## HMO1 – Transcriptional regulator HMO1 in Candida albicans [Q59PR9]

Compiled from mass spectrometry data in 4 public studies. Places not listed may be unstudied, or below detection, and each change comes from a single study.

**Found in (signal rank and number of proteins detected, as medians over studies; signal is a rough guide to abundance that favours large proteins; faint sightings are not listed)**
- cultured cells; rank 400 of 3600 (3 studies, 310 to 450)
- bone marrow-derived macrophages (Mus musculus with Candida albicans); rank 2200 of 9300 (1 study)

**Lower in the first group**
- Lee medium vs YNB minimal medium — Candida albicans SC5314 cells — 2.1× (n=4)
- Spider medium vs YNB minimal medium — Candida albicans SC5314 cells — 1.5× (n=4)